Proteins in blood serum from healthy adults (rows 1–171 of 343)

Serum was collected from healthy community volunteers who served as controls in a tuberculosis study. Proteins were precipitated with chloroform and methanol, which also inactivates mycobacteria, then digested and measured by mass spectrometry. Because serum is taken after clotting, fibrinogen is largely consumed.

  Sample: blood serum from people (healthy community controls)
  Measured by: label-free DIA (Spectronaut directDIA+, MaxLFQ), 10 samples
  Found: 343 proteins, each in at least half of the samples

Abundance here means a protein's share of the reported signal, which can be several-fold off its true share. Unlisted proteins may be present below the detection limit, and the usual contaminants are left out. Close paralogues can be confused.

1. ALB; 290000 ppm
2. IGHG1; 100000 ppm
3. IGKC; 83000 ppm
4. IGHG3; 61000 ppm
5. HP; 58000 ppm
6. IGHG2; 45000 ppm
7. APOA1; 30000 ppm
8. TF; 30000 ppm
9. SERPINA1; 26000 ppm
10. IGHA2; 24000 ppm
11. IGHA1; 23000 ppm
12. A2M; 18000 ppm
13. HPX; 16000 ppm
14. ORM1; 11000 ppm
15. C3; 10000 ppm
16. IGHM; 9800 ppm
17. IGLL5; 8300 ppm
18. ORM2; 7500 ppm
19. IGHG4; 6400 ppm
20. TTR; 6100 ppm
21. SERPINA3; 6000 ppm
22. IGHV3OR16-9; 5200 ppm
23. KLKB1; 5200 ppm
24. CP; 5000 ppm
25. GC; 4800 ppm
26. C4A; 4100 ppm
27. VTN; 4000 ppm
28. AHSG; 4000 ppm
29. IGKV3-20; 4000 ppm
30. CLU; 3300 ppm
31. APOA2; 3100 ppm
32. SERPING1; 3000 ppm
33. A1BG; 2900 ppm
34. APOH; 2900 ppm
35. KNG1; 2700 ppm
36. C4BPA; 2600 ppm
37. IGKV3-11; 2500 ppm
38. PLG; 2300 ppm
39. AMBP; 2000 ppm
40. ITIH2; 1900 ppm
41. HRG; 1800 ppm
42. ITIH4; 1800 ppm
43. CFB; 1800 ppm
44. APOB; 1700 ppm
45. CFH; 1600 ppm
46. IGHV3-7; 1500 ppm
47. IGKV4-1; 1500 ppm
48. SERPINC1; 1400 ppm
49. IGHV3-72; 1300 ppm
50. F2; 1300 ppm
51. IGHV4-34; 1200 ppm
52. ITIH1; 1200 ppm
53. AZGP1; 1200 ppm
54. IGHV1OR15-1; 1000 ppm
55. FN1; 990 ppm
56. IGKV1-8; 920 ppm, seen in 8 of 10
57. RBP4; 900 ppm
58. PON1; 890 ppm
59. APCS; 890 ppm
60. AGT; 870 ppm
61. APOD; 850 ppm
62. SERPIND1; 780 ppm
63. HBA1; 780 ppm
64. IGHV6-1; 750 ppm
65. C9; 730 ppm
66. APOE; 690 ppm
67. IGKV2-29; 680 ppm, seen in 5 of 10
68. HBB; 680 ppm
69. JCHAIN; 670 ppm
70. APOC3; 670 ppm
71. IGHV3OR16-12; 660 ppm
72. IGHV5-51; 650 ppm
73. IGKV3D-20; 640 ppm
74. C4B; 630 ppm
75. SERPINF2; 620 ppm
76. C1QC; 600 ppm
77. HPR; 600 ppm
78. APOA4; 570 ppm
79. GSN; 540 ppm
80. AFM; 520 ppm
81. PPBP; 510 ppm
82. IGLV1-47; 510 ppm
83. SAA4; 510 ppm
84. LRG1; 480 ppm
85. IGHV3-49; 470 ppm
86. SERPINA6; 460 ppm
87. C5; 450 ppm
88. PGLYRP2; 440 ppm
89. CD5L; 430 ppm
90. CFI; 410 ppm
91. C1QB; 390 ppm
92. IGLV3-9; 380 ppm
93. F12; 360 ppm
94. IGHD; 350 ppm
95. IGHV3OR16-13; 330 ppm
96. APOC1; 330 ppm
97. IGHV1-69; 330 ppm, seen in 9 of 10
98. IGHV1-2; 300 ppm
99. C1R; 290 ppm
100. IGHV2-70D; 290 ppm
101. APOM; 280 ppm
102. C7; 280 ppm
103. PROS1; 280 ppm
104. LUM; 270 ppm
105. C8B; 270 ppm
106. IGHV5-10-1; 270 ppm
107. C1S; 260 ppm
108. CPN2; 260 ppm
109. IGLL1; 250 ppm
110. C6; 240 ppm
111. SERPINF1; 230 ppm
112. APOL1; 220 ppm
113. SERPINA7; 200 ppm
114. C8G; 200 ppm
115. IGHV3-64D; 200 ppm
116. C8A; 190 ppm
117. ITIH3; 190 ppm
118. IGFALS; 170 ppm
119. IGLV1-51; 170 ppm
120. SERPINA4; 170 ppm
121. IGLV9-49; 170 ppm
122. C2; 160 ppm
123. IGLV1-40; 150 ppm
124. PF4V1; 150 ppm
125. GPX3; 150 ppm
126. IGHV3OR15-7; 140 ppm
127. C1QA; 140 ppm
128. APOC2; 140 ppm
129. THBS1; 140 ppm
130. HABP2; 130 ppm
131. IGHV3-15; 130 ppm
132. CLEC3B; 130 ppm
133. C4BPB; 120 ppm
134. PF4; 120 ppm
135. LBP; 120 ppm
136. A0A0G2JRQ6, Ig-like domain-containing protein; 120 ppm
137. FCN3; 120 ppm
138. IGHV1-18; 110 ppm
139. IGLV1-44; 110 ppm
140. F10; 110 ppm
141. IGKV1-27; 110 ppm
142. PZP; 110 ppm
143. IGKV1-17; 110 ppm
144. SHBG; 100 ppm
145. CPB2; 100 ppm
146. ATRN; 94 ppm
147. IGLV3-21; 89 ppm, seen in 9 of 10
148. F13B; 88 ppm
149. FBLN1; 87 ppm
150. GPLD1; 82 ppm
151. IGHV2-5; 80 ppm
152. IGHV3-38; 74 ppm
153. SELENOP; 74 ppm
154. IGLV8-61; 74 ppm
155. CPN1; 69 ppm
156. FETUB; 68 ppm
157. LGALS3BP; 67 ppm
158. IGLV3-10; 65 ppm
159. F9; 64 ppm
160. IGHV1-46; 62 ppm
161. BTD; 58 ppm
162. LPA; 57 ppm
163. IGHV3-64; 56 ppm
164. IGHV3-43; 55 ppm
165. IGKV1-5; 52 ppm
166. IGKV1-16; 50 ppm
167. CFP; 47 ppm
168. IGHV3-9; 45 ppm, seen in 5 of 10
169. ECM1; 44 ppm
170. IGHV4-28; 43 ppm
171. LCAT; 43 ppm

Albumin, immunoglobulins, haptoglobin, apolipoprotein A-I and transferrin lead the list, as expected for serum. Acute-phase proteins, complement components and protease inhibitors such as alpha-1-antitrypsin and alpha-2-macroglobulin make up much of the rest of the top of the list.